# Mannosyl (alpha-1,3-)-glycoprotein beta-1,4-N-acetylglucosaminyltransferase, isozyme B (MGAT4B), Canis lupus

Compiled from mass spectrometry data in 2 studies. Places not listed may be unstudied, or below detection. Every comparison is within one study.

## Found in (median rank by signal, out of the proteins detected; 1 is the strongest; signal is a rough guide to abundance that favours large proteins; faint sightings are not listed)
• endothelial colony-forming cells  rank 3800 of 7200 (1 study)

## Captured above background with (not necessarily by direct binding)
• claudin 10b pull-down vs GFP alone [anti-GFP pull-downs from MDCK-C7 cells expressing tagged human claudins or GFP]: quantified only in Claudin 10b (n=4)
• claudin 5 pull-down vs GFP alone [anti-GFP pull-downs from MDCK-C7 cells expressing tagged human claudins or GFP]: 3.2× (n=4)